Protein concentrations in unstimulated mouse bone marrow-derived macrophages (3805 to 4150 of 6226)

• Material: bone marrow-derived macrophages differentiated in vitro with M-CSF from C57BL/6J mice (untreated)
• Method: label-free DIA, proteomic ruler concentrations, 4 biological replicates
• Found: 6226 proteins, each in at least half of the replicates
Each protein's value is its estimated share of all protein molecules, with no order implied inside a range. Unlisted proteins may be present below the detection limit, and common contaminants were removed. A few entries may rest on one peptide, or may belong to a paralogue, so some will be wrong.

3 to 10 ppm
• 9530003J23Rik
• Abca1
• Abcb1b
• Abcg1
• Abhd17b
• Acot11
• Acss1
• Adam7
• Adck1
• Afdn
• Afg1l
• Afg2a
• Aim2
• Akr1c12
• Alg1
• Alg8
• Alkbh5
• Amfr
• Ankhd1
• Ankle2
• Ankrd49
• Anks1
• Ano10
• Ap1g2
• Ap5b1
• Ap5z1
• Aph1a
• Aqr
• Arfgef1
• Arfrp1
• Arih2
• Arl6
• Armc6
• Armcx2
• Atp13a2
• Atp2c1
• Atp6v1b1
• Atp8a1
• Atp9b
• Avl9
• Bacc1
• Bckdhb
• Bckdk
• Bet1
• Bpnt2
• Calhm2
• Capn5
• Casp9
• Ccdc12
• Ccdc51
• Ccdc9
• Ccdc90b
• Ccn2
• Cd274
• Cd82
• Cdc23
• Cenpa
• Cetn2
• Clcn5
• Cln6
• Cluh
• Cnot2
• Cnot3
• Cnot7
• Cog6
• Col1a2
• Col4a1
• Coq8b
• Cox15
• Cpeb4
• Cpsf4
• Crnkl1
• Crot
• Csnk1g3
• Cstf3
• Ctcf
• Ctdnep1
• Ctu2
• Cwf19l1
• Cyb5r4
• D8Ertd738e
• Dcp1a
• Ddx27
• Dennd1a
• Dennd6a
• Dffa
• Dhx38
• Dimt1
• Dock1
• Dohh
• Dph5
• Dpysl3
• Dtd1
• Dtnbp1
• Eed
• Eepd1
• Elac2
• Elmod2
• Eloa
• Emc10
• Emp3
• Ergic3
• Ero1b
• Exoc6
• Fadd
• Fbxo4
• Ferry3
• Fkbp10
• Fli1
• Fmnl2
• Fmo5
• Foxk1
• Frmd4b
• Fxr2
• Fxyd5
• G6pc3
• Gdap2
• Glrx5
• Gnb4
• Golph3l
• Gsta2/Gsta1
• Gstz1
• H2-Ab1
• Heatr5b
• Helz2
• Hexim1
• Hikeshi
• Hmgn5
• Homer3
• Hpse
• Hycc1
• Il3ra
• Iqsec1
• Isoc2b
• Isy1
• Iws1
• Junb
• Kdelr1
• Krr1
• Lage3
• Lair1
• Lamtor5
• Lmf1
• Lpcat1
• Lrmp
• Lrrc20
• Lrrc58
• Malt1
• Map2k7
• Mapkapk3
• Mcur1
• Mef2a
• Mfsd12
• Micall2
• Mlst8
• Mmgt2
• Morf4l2
• Mpc1
• Mrfap1
• Mrpl16
• Mrpl30
• Mrpl34
• Mrpl44
• Mrpl47
• Mrpl49
• Mrps6
• Mrtfb
• Ms4a6c
• Mthfd2
• Mtmr10
• Mtmr12
• Mtnd4
• Mtor
• Mtpap
• Mug1
• Myl1/Myl3
• Nagpa
• Naprt
• Nat10
• Nat9
• Ncdn
• Nck2
• Ndc1
• Ndst2
• Nelfa
• Nelfe
• Nemf
• Nfyc
• Nkiras2
• Nmnat3
• Nop9
• Nrf1
• Nudcd3
• Nudt14
• Nufip2
• Nup214
• Nup85
• Nxt2/Nxt1
• Oas2
• Ociad2
• Osbpl2
• Ostm1
• Pacs2
• Paf1
• Pak1
• Palld
• Pcmtd1
• Pdcd4
• Pdcl
• Pdlim7
• Pfn3
• Pgghg
• Pip5k1a
• Pithd1
• Pkn2
• Plekhm1
• Pno1
• Pnpla2
• Pnpo
• Polr1c
• Ppcs
• Ppil2
• Ppp4r3b
• Ppwd1
• Prg4
• Prmt3
• Procr
• Prp4k
• Psme4
• Ptbp2
• Ptpn2
• Pwp1
• Pxmp4
• Q8WUR0 Protein C19orf12 homolog
• Qpctl
• Rabep2
• Rabl3
• Raf1
• Rasa3
• Rasl2-9
• Rbbp5
• Rbm15
• Rbmxl2
• Rcn1
• Rcor1
• Reps1
• Rfc1
• Rgs14
• Rhob
• Rhot2
• Rit1
• Rmdn2
• Rmnd5a
• Rnf113a2
• Rnf121
• Rnf2
• Rtf1
• Rtp4
• S100a1
• Sap30
• Sap30bp
• Scamp5
• Serpinb6e
• Shoc2
• Sin3a
• Skic2
• Slc11a1
• Slc11a2
• Slc15a3
• Slc30a1
• Slc35c1
• Slc35e1
• Slc44a1
• Slc44a2
• Slc6a6
• Slc9a9
• Sltm
• Smc2
• Snx16
• Snx20
• Srsf4
• Stag2
• Stat5b
• Steep1
• Stx17
• Stx6
• Surf1
• Syn1
• Syvn1
• Tacc1
• Tank
• Tdrkh
• Tex10
• Tgfb1
• Thoc5
• Tigar
• Timm29
• Timp3
• Tmbim1
• Tmem135
• Tmem167b
• Tmem179b
• Tmem192
• Tmem254
• Tmem38b
• Tmprss13
• Tnfrsf1b
• Tnip3
• Tns1
• Toe1
• Tpcn2
• Tpk1
• Tpmt
• Trappc10
• Trappc9
• Trim56
• Triobp
• Trip4
• Trmt61a
• Txlna
• Txnip
• Uba1y
• Ubac2
• Ube2d1
• Ube2f
• Ube4a
• Ubxn7
• Uhrf2
• Unc119b
• Unc13d
• Unc45a
• Usp18
• Utp15
• Vmp1
• Vtn
• Wdr13
• Wdr48
• Wls
• Wtap
• Yif1a
• Ythdf1
• Zc3h11a
• Zeb2
• Znf326
• Znf512
• Zng1